SGM1, Protein SGM1, Saccharomyces cerevisiae

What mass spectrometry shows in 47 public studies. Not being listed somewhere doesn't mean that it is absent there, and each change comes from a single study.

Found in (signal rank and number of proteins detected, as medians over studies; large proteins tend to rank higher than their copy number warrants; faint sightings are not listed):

- colonies  rank 1100 of 2500 (1 study)
- cultured cells  rank 1800 of 3700 (39 studies, middle half 1500 to 2300)

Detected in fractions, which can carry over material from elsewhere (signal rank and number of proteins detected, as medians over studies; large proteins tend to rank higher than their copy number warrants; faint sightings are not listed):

- cultured cells, soluble fraction  rank 740 of 2700 (1 study)

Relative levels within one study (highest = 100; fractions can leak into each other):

- fractions of cultured cells: whole 100, crude membranes 65, ER membranes, Rtn1 immunoisolation 12, carbonate-washed membranes 9
- fractions of cultured cells: 50 kDa filter retentate 100, 100 kDa filter retentate 58, 30 kDa filter retentate 48

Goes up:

- Saccharomyces cerevisiae cells | Hsf1 depletion with Msn2/Msn4 deletion vs wild type, at 42 °C for 60 min | quantified only in Mutant pellet 42C (n=3)
- haploid Saccharomyces cerevisiae cells grown in SCD medium | prior heat shock vs no heat shock, 1 h glucose starvation | 1.8x (n=4)

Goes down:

- Saccharomyces cerevisiae cells | 42 °C for 60 min vs 25 °C, wild type | quantified only in WT pellet 25C (n=3)

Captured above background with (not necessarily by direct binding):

- anti-GFP pull-downs from rapamycin-treated Saccharomyces cerevisiae cells | eGFP-Atg8 pull-down vs untagged control | 5.1x (n=4)

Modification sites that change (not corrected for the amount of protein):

- S130 phosphorylation (P47166): Saccharomyces cerevisiae cells grown in SD medium | 8 days of starvation vs exponential growth, both untreated | quantified only in day 8 untreated (n=3)
- S130 phosphorylation (P47166): Saccharomyces cerevisiae wild-type cells grown in synthetic dextrose complete medium | nitrogen starvation vs exponential growth, wild type | 1.6x higher (n=6)
- S27 phosphorylation (P47166): Saccharomyces cerevisiae cells grown in synthetic dextrose complete medium | rapamycin for 1 h vs untreated, in npr1 deletion cells | 2x lower (n=3)
- S27 phosphorylation (P47166): Saccharomyces cerevisiae cells grown in SD medium | heat shock vs exponential growth, both untreated | 6x lower (n=3)
- S27 phosphorylation (P47166): Saccharomyces cerevisiae wild-type cells grown in synthetic dextrose complete medium | nitrogen starvation vs exponential growth, wild type | 2.9x lower (n=6)
- S27 phosphorylation (P47166): Saccharomyces cerevisiae BY4741 cells | starvation vs exponential growth | 2.4x higher (n=2)
- S31 phosphorylation (P47166): Saccharomyces cerevisiae wild-type cells grown in synthetic dextrose complete medium | nitrogen starvation vs exponential growth, wild type | 1.8x higher (n=6)
- S470 phosphorylation (P47166): Saccharomyces cerevisiae BY4741 cells | starvation vs exponential growth | 32x higher (n=2)
- S535 and/or S538 phosphorylation (P47166): Saccharomyces cerevisiae BY4741 cells | starvation vs exponential growth | 3x lower (n=2)
- S549 phosphorylation (P47166): Saccharomyces cerevisiae wild-type cells grown in synthetic dextrose complete medium | nitrogen starvation vs exponential growth, wild type | 1.8x lower (n=6)
- S571 phosphorylation (P47166): Saccharomyces cerevisiae wild-type cells grown in synthetic dextrose complete medium | nitrogen starvation vs exponential growth, wild type | 1.5x lower (n=6)
- S576 phosphorylation (P47166): Saccharomyces cerevisiae wild-type cells grown in synthetic dextrose complete medium | nitrogen starvation vs exponential growth, wild type | 1.8x lower (n=6)
- T575 phosphorylation (P47166): Saccharomyces cerevisiae cells grown in SD medium | 8 days of starvation vs exponential growth, both untreated | 3.6x lower (n=3)
- T575 phosphorylation (P47166): Saccharomyces cerevisiae wild-type cells grown in synthetic dextrose complete medium | nitrogen starvation vs exponential growth, wild type | 1.6x lower (n=6)